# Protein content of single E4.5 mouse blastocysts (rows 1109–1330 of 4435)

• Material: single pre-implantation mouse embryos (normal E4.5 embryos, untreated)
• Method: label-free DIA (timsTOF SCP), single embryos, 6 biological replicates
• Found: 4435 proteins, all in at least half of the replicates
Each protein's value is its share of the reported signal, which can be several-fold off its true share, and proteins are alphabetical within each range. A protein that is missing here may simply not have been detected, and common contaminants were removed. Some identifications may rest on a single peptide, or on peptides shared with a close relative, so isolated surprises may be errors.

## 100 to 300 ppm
Aacs (Acetoacetyl-CoA synthetase); Abat (4-aminobutyrate aminotransferase, mitochondrial); Abce1 (ATP-binding cassette sub-family E member 1); Abcf2 (ATP-binding cassette sub-family F member 2); Abi1 (Abl interactor 1); Actr1b (Beta-centractin); Adh5 (Alcohol dehydrogenase class-3); Adsl (Adenylosuccinate lyase); Akt1s1 (Proline-rich AKT1 substrate 1); Aldh1l1 (Cytosolic 10-formyltetrahydrofolate dehydrogenase); Aldh3b2 (Aldehyde dehydrogenase family 3 member B2).
Ap2m1 (AP-2 complex subunit mu); Apeh (Acylamino-acid-releasing enzyme); Apip (Methylthioribulose-1-phosphate dehydratase); Arf3/Arf1 (ADP-ribosylation factor 3); Arg2 (Arginase-2, mitochondrial); Arhgef1 (Rho guanine nucleotide exchange factor 1); Asl (Argininosuccinate lyase); Atp1b1 (Sodium/potassium-transporting ATPase subunit beta-1); Bahcc1 (BAH and coiled-coil domain-containing protein 1); Bcat1 (Branched-chain-amino-acid aminotransferase, cytosolic); Bcat2 (Branched-chain-amino-acid aminotransferase, mitochondrial).
Bccip (BRCA2 and CDKN1A-interacting protein); Bola1 (BolA-like protein 1); Bop1 (Ribosome biogenesis protein BOP1); Bysl (Bystin); Calu (Calumenin); Carhsp1 (Calcium-regulated heat stable protein 1); Cfl2 (Cofilin-2); Chchd6 (MICOS complex subunit Mic25); Clns1a (Methylosome subunit pICln); Commd6 (COMM domain-containing protein 6); Copg1 (Coatomer subunit gamma-1).
Cops4 (COP9 signalosome complex subunit 4); Cox5b (Cytochrome c oxidase subunit 5B, mitochondrial); Cpne1 (Copine-1); Csde1 (Cold shock domain-containing protein E1); Csnk2a2 (Casein kinase II subunit alpha'); Ctbp1 (C-terminal-binding protein 1); Cul1 (Cullin-1); Czib (CXXC motif containing zinc binding protein); Dars1 (Aspartate--tRNA ligase, cytoplasmic); Dbt (Lipoamide acyltransferase component of branched-chain alpha-keto acid dehydrogenase complex, mitochondrial); Ddx52 (Probable ATP-dependent RNA helicase DDX52).
Dlg1 (Disks large homolog 1); Dnaja1 (DnaJ homolog subfamily A member 1); Dnaja3 (DnaJ homolog subfamily A member 3, mitochondrial); Dnpep (Aspartyl aminopeptidase); Dpp3 (Dipeptidyl peptidase 3); Dpy30 (Protein dpy-30 homolog); Egln1 (Egl nine homolog 1); Eif5b (Eukaryotic translation initiation factor 5B); Endog (Endonuclease G, mitochondrial); Enoph1 (Enolase-phosphatase E1); Eps15l1 (Epidermal growth factor receptor substrate 15-like 1).
Erp44 (Endoplasmic reticulum resident protein 44); Exosc5 (Exosome complex component RRP46); Fabp5 (Fatty acid-binding protein 5); Faf2 (FAS-associated factor 2); Fkbp2 (Peptidyl-prolyl cis-trans isomerase FKBP2); Frrs1 (Ferric-chelate reductase 1); Ftl1 (Ferritin light chain 1); Gatad2a (Transcriptional repressor p66 alpha); Gchfr (GTP cyclohydrolase 1 feedback regulatory protein); Gfer (FAD-linked sulfhydryl oxidase ALR); Gfm1 (Elongation factor G, mitochondrial).
Gga2 (ADP-ribosylation factor-binding protein GGA2); Gmds (GDP-mannose 4,6 dehydratase); Gnpda1 (Glucosamine-6-phosphate deaminase 1); Gpd1l (Glycerol-3-phosphate dehydrogenase 1-like protein); Grb2 (Growth factor receptor-bound protein 2); Gstm1 (Glutathione S-transferase Mu 1); Hadh (Hydroxyacyl-coenzyme A dehydrogenase, mitochondrial); Hadha (Trifunctional enzyme subunit alpha, mitochondrial); Haus4 (HAUS augmin-like complex subunit 4); Hcfc1 (Host cell factor 1); Hgs (Hepatocyte growth factor-regulated tyrosine kinase substrate).
Hmgcl (Hydroxymethylglutaryl-CoA lyase, mitochondrial); Hmox1 (Heme oxygenase 1); Huwe1 (E3 ubiquitin-protein ligase HUWE1); Iars1 (Isoleucine--tRNA ligase, cytoplasmic); Idh2 (Isocitrate dehydrogenase [NADP], mitochondrial); Ier5 (Immediate early response gene 5 protein); Igf2r (Cation-independent mannose-6-phosphate receptor); Ik (Protein Red); Imp4 (U3 small nucleolar ribonucleoprotein protein IMP4); Itgb1 (Integrin beta-1); Kif5b (Kinesin-1 heavy chain).
Lama1 (Laminin subunit alpha-1); Larp1 (La-related protein 1); Larp4 (La-related protein 4); Lig1 (DNA ligase 1); Lin28a (Protein lin-28 homolog A); Lrpprc (Leucine-rich PPR motif-containing protein, mitochondrial); Lsm12 (Protein LSM12); Lsm8 (U6 snRNA-associated Sm-like protein LSm8); Luc7l (Putative RNA-binding protein Luc7-like 1); Luzp1 (Leucine zipper protein 1); Map3k6 (Mitogen-activated protein kinase kinase kinase 6).
Me2 (NAD-dependent malic enzyme, mitochondrial); Mrpl40 (Large ribosomal subunit protein mL40); Mrps34 (Small ribosomal subunit protein mS34); Mtap (S-methyl-5'-thioadenosine phosphorylase); Mtpn (Myotrophin); Mtrex (Exosome RNA helicase MTR4); Myo18a (Unconventional myosin-XVIIIa); Naa10 (N-alpha-acetyltransferase 10); Nadk2 (NAD kinase 2, mitochondrial); Napa (Alpha-soluble NSF attachment protein); Ndufa2 (NADH dehydrogenase [ubiquinone] 1 alpha subcomplex subunit 2).
Ndufb2 (NADH dehydrogenase [ubiquinone] 1 beta subcomplex subunit 2, mitochondrial); Ndufb4 (NADH dehydrogenase [ubiquinone] 1 beta subcomplex subunit 4); Ndufv1 (NADH dehydrogenase [ubiquinone] flavoprotein 1, mitochondrial); Necap1 (Adaptin ear-binding coat-associated protein 1); Nfatc2ip (NFATC2-interacting protein); Nln (Neurolysin, mitochondrial); Nop2 (28S rRNA (cytosine-C(5))-methyltransferase); Npepps (Puromycin-sensitive aminopeptidase); Nub1 (NEDD8 ultimate buster 1); Nucb1 (Nucleobindin-1); Nup153 (Nuclear pore complex protein Nup153).
Nup50 (Nuclear pore complex protein Nup50); Nup93 (Nuclear pore complex protein Nup93); Oga (Protein O-GlcNAcase); Opa1 (Dynamin-like GTPase OPA1, mitochondrial); Oxct1 (Succinyl-CoA:3-ketoacid coenzyme A transferase 1, mitochondrial); Paf1 (RNA polymerase II-associated factor 1 homolog); Pard6b (Partitioning defective 6 homolog beta); Pbdc1 (Protein PBDC1); Pdcd10 (Programmed cell death protein 10); Pdcd4 (Programmed cell death protein 4); Pdcd6 (Programmed cell death protein 6).
Pdxk (Pyridoxal kinase); Peg3 (Paternally-expressed gene 3 protein); Pepd (Xaa-Pro dipeptidase); Pex14 (Peroxisomal membrane protein PEX14); Pgam2 (Phosphoglycerate mutase 2); Pgp (Glycerol-3-phosphate phosphatase); Picalm (Phosphatidylinositol-binding clathrin assembly protein); Plpbp (Pyridoxal phosphate homeostasis protein); Pmpca (Mitochondrial-processing peptidase subunit alpha); Pmpcb (Mitochondrial-processing peptidase subunit beta); Pnn (Pinin).
Poldip3 (Polymerase delta-interacting protein 3); Polr2l (DNA-directed RNA polymerases I, II, and III subunit RPABC5); Ppil1 (Peptidyl-prolyl cis-trans isomerase-like 1); Ppp1ca (Serine/threonine-protein phosphatase PP1-alpha catalytic subunit); Ppp1r18 (Phostensin); Ppp2r2a (Serine/threonine-protein phosphatase 2A 55 kDa regulatory subunit B alpha isoform); Prkar2a (cAMP-dependent protein kinase type II-alpha regulatory subunit); Prss59 (1700074P13Rik protein); Prune1 (Exopolyphosphatase PRUNE1); Ptrh2 (Peptidyl-tRNA hydrolase 2, mitochondrial); Pum1 (Pumilio homolog 1).
Pus10 (tRNA pseudouridine synthase Pus10); Qars1 (Glutamine--tRNA ligase); Qki (KH domain-containing RNA-binding protein QKI); Rae1 (mRNA export factor); Ramac (RNA guanine-N7 methyltransferase activating subunit); Ranbp2 (E3 SUMO-protein ligase RanBP2); Rars1 (Arginine--tRNA ligase, cytoplasmic); Rbmxl2; Reep6 (Receptor expression-enhancing protein 6); Rnf2 (E3 ubiquitin-protein ligase RING2); Rnh1 (Ribonuclease inhibitor).
Rpa2 (Replication protein A 32 kDa subunit); Rpa3 (Replication protein A 14 kDa subunit); Rpl24 (Large ribosomal subunit protein eL24); Rpl36 (Large ribosomal subunit protein eL36); Rps17 (Small ribosomal subunit protein eS17); Rps9 (Small ribosomal subunit protein uS4); Rrp1b (Ribosomal RNA processing protein 1 homolog B); Rrs1 (Ribosome biogenesis regulatory protein homolog); Sco1 (Protein SCO1 homolog, mitochondrial); Scpep1 (Retinoid-inducible serine carboxypeptidase); Sf3b1 (Splicing factor 3B subunit 1).
Sh3pxd2a (SH3 and PX domain-containing protein 2A); Skic8 (Superkiller complex protein 8); Slc15a2 (Solute carrier family 15 member 2); Slc28a3 (Solute carrier family 28 member 3); Slc2a1 (Solute carrier family 2, facilitated glucose transporter member 1); Slk (STE20-like serine/threonine-protein kinase); Sms (Spermine synthase); Snrpa1 (U2 small nuclear ribonucleoprotein A'); Snx27 (Sorting nexin-27); Spag7 (Sperm-associated antigen 7); Spr (Sepiapterin reductase).
Sptbn2 (Spectrin beta chain); Srrt (Serrate RNA effector molecule homolog); Swap70 (Switch-associated protein 70); Tbc1d15 (TBC1 domain family member 15); Tcerg1 (Transcription elongation regulator 1); Tial1 (Nucleolysin TIAR); Timm8a1 (Mitochondrial import inner membrane translocase subunit Tim8 A); Tomm22 (Mitochondrial import receptor subunit TOM22 homolog); Tomm40 (Mitochondrial import receptor subunit TOM40 homolog); Tomm70 (Mitochondrial import receptor subunit TOM70); Tpm2 (Tropomyosin beta chain).
Ttll12 (Tubulin--tyrosine ligase-like protein 12); Txnrd1 (Thioredoxin reductase 1, cytoplasmic); Ubap2l (Ubiquitin-associated protein 2-like); Ube2k (Ubiquitin-conjugating enzyme E2 K); Ube2l3 (Ubiquitin-conjugating enzyme E2 L3); Unc119b (Protein unc-119 homolog B); Uqcrb (Cytochrome b-c1 complex subunit 7); Uso1 (General vesicular transport factor p115); Usp7 (Ubiquitin carboxyl-terminal hydrolase 7); Vars1 (Valine--tRNA ligase); Vbp1 (Prefoldin subunit 3).
Vcl (Vinculin); Wasl (Actin nucleation-promoting factor WASL); Wbp11 (WW domain-binding protein 11); Wdr18 (WD repeat-containing protein 18); Wdr33 (pre-mRNA 3' end processing protein WDR33); Wdr77 (Methylosome protein WDR77); Wtap (Pre-mRNA-splicing regulator WTAP); Xrn2 (5'-3' exoribonuclease 2); Yes1 (Tyrosine-protein kinase Yes); Yy1 (Transcriptional repressor protein YY1); Zcchc8 (Zinc finger CCHC domain-containing protein 8).
Znf593 (Zinc finger protein 593); Znf706 (Zinc finger protein 706).